## Proteome of Saccharomyces cerevisiae CEN.PK113-7D in a two-compartment scale-down chemostat versus a single well-mixed chemostat

Saccharomyces cerevisiae CEN.PK113-7D was grown in glucose-limited chemostats for several hundred hours. One set of cultures ran in a two-compartment scale-down system that exposes cells to repeated passages through zones of different glucose concentration, mimicking the gradients of large industrial bioreactors. The other set ran in a conventional single, well-mixed chemostat. Samples taken at intervals across the continuous phase are pooled within each system.

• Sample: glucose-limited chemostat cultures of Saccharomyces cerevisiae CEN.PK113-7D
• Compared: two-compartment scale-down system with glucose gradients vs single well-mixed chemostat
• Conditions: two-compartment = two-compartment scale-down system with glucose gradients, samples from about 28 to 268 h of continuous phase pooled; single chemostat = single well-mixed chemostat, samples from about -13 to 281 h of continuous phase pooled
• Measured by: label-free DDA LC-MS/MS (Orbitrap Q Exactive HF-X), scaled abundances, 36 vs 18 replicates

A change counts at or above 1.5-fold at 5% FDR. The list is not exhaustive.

Of 3011 proteins tested, 81 were higher and 137 lower in “two-compartment” than in “single chemostat”.

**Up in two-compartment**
• SRY1 — 3.8x, 36/36 agree
• TY2B-C — 3.1x, 36/36 agree
• FUS3 — 3x, 36/36 agree
• MAL12 — 2.9x, 36/36 agree
• ARP8 — 2.8x, 34/36 agree
• SDH6 — 2.6x, 36/36 agree
• PIC2 — 2.5x, 36/36 agree
• PDR12 — 2.4x, 36/36 agree
• YDR391C — 2.3x, 36/36 agree
• SPL2 — 2.3x, 36/36 agree
• BAR1 — 2.2x, 36/36 agree
• CIT2 — 2.2x, 36/36 agree
• STE4 — 2.2x, 36/36 agree
• YCK3 — 2.1x, 36/36 agree
• PRS2 — 2x, 34/36 agree
• ACH1 — 2x, 36/36 agree
• AAH1 — 2x, 36/36 agree
• YAT1 — 1.9x, 36/36 agree
• AIM17 — 1.9x, 36/36 agree
• PSD1 — 1.9x, 36/36 agree
• UBC8 — 1.8x, 36/36 agree
• MHT1 — 1.8x, 35/36 agree
• PSK1 — 1.8x, 34/36 agree
• FSH1 — 1.8x, 35/36 agree
• DDR48 — 1.8x, 36/36 agree
• PCK1 — 1.8x, 35/36 agree
• ROK1 — 1.8x, 36/36 agree
• YKL091C — 1.7x, 36/36 agree
• QCR6 — 1.7x, 36/36 agree
• YSC83 — 1.7x, 36/36 agree
• MZM1 — 1.7x, 36/36 agree
• DPH1 — 1.7x, 29/35 agree
• CEM1 — 1.7x, 35/36 agree
• PPZ1 — 1.7x, 35/36 agree
• COX7 — 1.7x, 35/36 agree
• TMC1 — 1.7x, 35/36 agree
• IMD2 — 1.6x, 33/36 agree
• AIM32 — 1.6x, 35/36 agree
• YAR066W — 1.6x, 34/36 agree
• AGX1 — 1.6x, 36/36 agree
• BAT2 — 1.6x, 36/36 agree
• DUG3 — 1.6x, 36/36 agree
• SHM2 — 1.6x, 36/36 agree
• MET1 — 1.6x, 36/36 agree
• XDJ1 — 1.6x, 36/36 agree
• FAU1 — 1.6x, 34/36 agree
• CPA1 — 1.6x, 35/36 agree
• TY1A-JR2 — 1.6x, 32/36 agree
• IRC6 — 1.6x, 32/36 agree
• MET3 — 1.6x, 36/36 agree
• MUP1 — 1.6x, 31/36 agree
• STE18 — 1.6x, 36/36 agree
• TY1B-GR3 — 1.6x, 30/30 agree
• LTV1 — 1.6x, 36/36 agree
• MIX23 — 1.6x, 36/36 agree
• GNP1 — 1.6x, 35/36 agree
• UBC7 — 1.6x, 36/36 agree
• DIP2 — 1.6x, 29/36 agree
• REI1 — 1.6x, 36/36 agree
• YNL050C — 1.6x, 32/36 agree
• GDH3 — 1.6x, 35/36 agree
• SIP2 — 1.6x, 35/36 agree
• PXR1 — 1.6x, 36/36 agree
• ICL1 — 1.6x, 31/36 agree
• IFM1 — 1.5x, 36/36 agree
• PMA1 — 1.5x, 35/36 agree
• DEG1 — 1.5x, 35/36 agree
• TRM10 — 1.5x, 35/36 agree
• YNL195C — 1.5x, 36/36 agree
• BUD20 — 1.5x, 36/36 agree
• DBP2 — 1.5x, 36/36 agree
• MRD1 — 1.5x, 36/36 agree
• MRH1 — 1.5x, 36/36 agree
• RTT10 — 1.5x, 32/36 agree
• YAT2 — 1.5x, 36/36 agree
• UTR2 — 1.5x, 36/36 agree
• TDH2 — 1.5x, 33/36 agree
• ADH1 — 1.5x, 36/36 agree
• SMM1 — 1.5x, 34/36 agree
• PYC1 — 1.5x, 36/36 agree

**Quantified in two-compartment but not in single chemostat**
• GTR1 — 30/36 replicates

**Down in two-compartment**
• GRE1 — 15x, 18/18 agree
• CTT1 — 8x, 12/12 agree
• YTA6 — 7.9x, 28/28 agree
• YRO2 — 5.7x, 14/14 agree
• HSP26 — 4.9x, 36/36 agree
• SSA3 — 4.6x, 36/36 agree
• PMA2 — 4.6x, 35/35 agree
• RGI2 — 4.3x, 36/36 agree
• NQM1 — 4.2x, 36/36 agree
• SIP18 — 4x, 35/36 agree
• ESF1 — 3.8x, 36/36 agree
• ERG1 — 3.6x, 36/36 agree
• GND2 — 3.5x, 36/36 agree
• HEF3 — 3.5x, 36/36 agree
• FMP45 — 3.4x, 28/29 agree
• HBT1 — 3.3x, 36/36 agree
• AIM46 — 2.9x, 35/35 agree
• SPS100 — 2.8x, 19/19 agree
• YPR127W — 2.7x, 36/36 agree
• SNZ3 — 2.7x, 34/36 agree
• YKL187C — 2.7x, 36/36 agree
• AAT1 — 2.6x, 31/31 agree
• HMG2 — 2.6x, 33/34 agree
• OYE3 — 2.5x, 36/36 agree
• YIR035C — 2.5x, 36/36 agree
• TMA10 — 2.5x, 36/36 agree
• RTN2 — 2.4x, 36/36 agree
• HPF1 — 2.4x, 36/36 agree
• HSP12 — 2.4x, 34/36 agree
• YDR262W — 2.4x, 36/36 agree
• RPS10A — 2.4x, 31/36 agree
• GRE2 — 2.4x, 36/36 agree
• GTT1 — 2.3x, 36/36 agree
• JEN1 — 2.3x, 36/36 agree
• DDI2 — 2.2x, 31/31 agree
• PHO5 — 2.2x, 30/36 agree
• LPX1 — 2.2x, 36/36 agree
• YDR248C — 2.2x, 36/36 agree
• KNS1 — 2.2x, 35/36 agree
• INO1 — 2.1x, 36/36 agree
• SSA4 — 2.1x, 36/36 agree
• GPX2 — 2.1x, 19/19 agree
• CTA1 — 2.1x, 36/36 agree
• HXT5 — 2.1x, 36/36 agree
• ERP2 — 2.1x, 17/17 agree
• HEM13 — 2.1x, 36/36 agree
• FMN1 — 2.1x, 36/36 agree
• PST1 — 2.1x, 36/36 agree
• ERG24 — 2x, 36/36 agree
• PET10 — 2x, 36/36 agree
• HXT6 — 2x, 36/36 agree
• FET3 — 2x, 36/36 agree
• ADH2 — 2x, 36/36 agree
• ADY2 — 1.9x, 36/36 agree
• TDA1 — 1.9x, 31/31 agree
• TRP4 — 1.9x, 36/36 agree
• PAI3 — 1.9x, 35/36 agree
• HSP31 — 1.9x, 36/36 agree
• YJL045W — 1.9x, 36/36 agree
• PXA1 — 1.9x, 35/35 agree
• GUT1 — 1.9x, 36/36 agree
• YJR096W — 1.9x, 33/36 agree
• MSC1 — 1.8x, 36/36 agree
• SUC2 — 1.8x, 36/36 agree
• ERG11 — 1.8x, 36/36 agree
• TSA2 — 1.8x, 35/36 agree
• PLB2 — 1.8x, 35/35 agree
• YML131W — 1.8x, 36/36 agree
• UTR4 — 1.8x, 27/36 agree
• NDE2 — 1.8x, 36/36 agree
• ICS2 — 1.8x, 36/36 agree
• ROT2 — 1.8x, 23/29 agree
• NCE102 — 1.8x, 36/36 agree
• CPS1 — 1.8x, 36/36 agree
• PXP1 — 1.8x, 36/36 agree
• BGL2 — 1.8x, 36/36 agree
• LYS4 — 1.8x, 36/36 agree
• PRB1 — 1.8x, 36/36 agree
• ERG3 — 1.8x, 36/36 agree
• ERG6 — 1.8x, 36/36 agree
• GTB1 — 1.8x, 36/36 agree
• RNR2 — 1.8x, 36/36 agree
• RNR4 — 1.7x, 36/36 agree
• PEP4 — 1.7x, 36/36 agree
• PGM1 — 1.7x, 36/36 agree
• AHA1 — 1.7x, 36/36 agree
• HXT2 — 1.7x, 36/36 agree
• LOT6 — 1.7x, 33/36 agree
• MNN1 — 1.7x, 34/35 agree
• EUG1 — 1.7x, 35/36 agree
• IMA3 — 1.7x, 33/34 agree
• IDP3 — 1.7x, 36/36 agree
• FDH1 — 1.7x, 36/36 agree
• TDA10 — 1.7x, 36/36 agree
• PHO89 — 1.7x, 36/36 agree
• ECM4 — 1.7x, 36/36 agree
• GAS5 — 1.7x, 36/36 agree
• THI6 — 1.6x, 23/28 agree
• SEC10 — 1.6x, 36/36 agree
• PFK26 — 1.6x, 35/36 agree
• MPD2 — 1.6x, 36/36 agree
• AYR1 — 1.6x, 36/36 agree
• ERP1 — 1.6x, 36/36 agree
• GPG1 — 1.6x, 34/36 agree
• YNL115C — 1.6x, 36/36 agree
• EMC1 — 1.6x, 36/36 agree
• DFR1 — 1.6x, 36/36 agree
• GSC2 — 1.6x, 36/36 agree
• SIR4 — 1.6x, 36/36 agree
• DAD1 — 1.6x, 25/35 agree
• DUF1 — 1.6x, 34/36 agree
• MSW1 — 1.6x, 30/33 agree
• DBP1 — 1.6x, 36/36 agree
• GAS3 — 1.6x, 36/36 agree
• YHR138C — 1.6x, 35/36 agree
• PRM4 — 1.6x, 36/36 agree
• CPR5 — 1.6x, 36/36 agree
• GDA1 — 1.6x, 34/36 agree
• PMR1 — 1.6x, 36/36 agree
• PHO3 — 1.6x, 30/36 agree
• TKL2 — 1.6x, 36/36 agree
• ACS1 — 1.6x, 36/36 agree
• CDC25 — 1.5x, 34/36 agree
• SOK1 — 1.5x, 29/36 agree
• LSM8 — 1.5x, 34/36 agree
• SAM4 — 1.5x, 25/28 agree
• FMP32 — 1.5x, 30/33 agree
• AAP1 — 1.5x, 36/36 agree
• VTC5 — 1.5x, 33/34 agree
• YET3 — 1.5x, 36/36 agree
• HPA3 — 1.5x, 34/36 agree
• IML2 — 1.5x, 36/36 agree
• IVY1 — 1.5x, 36/36 agree
• CRG1 — 1.5x, 23/26 agree
• YPT7 — 1.5x, 36/36 agree
• DFM1 — 1.5x, 36/36 agree
• ARG8 — 1.5x, 36/36 agree

The proteins lower under fluctuating glucose are dominated by general stress-response proteins typical of slow, glucose-limited growth, such as GRE1, catalase T (CTT1), HSP26, HSP12, SIP18 and YRO2. This fits repeated glucose exposure damping that response. The higher side includes pheromone-pathway components (FUS3, STE4, BAR1) and enzymes of acetyl-CoA and C2 metabolism (CIT2, ACH1, YAT1, PCK1). The single-chemostat group also contains samples taken shortly before the continuous phase began. In each group the replicates are samples taken at different times from a small number of continuous cultures, so they are not independent biological replicates.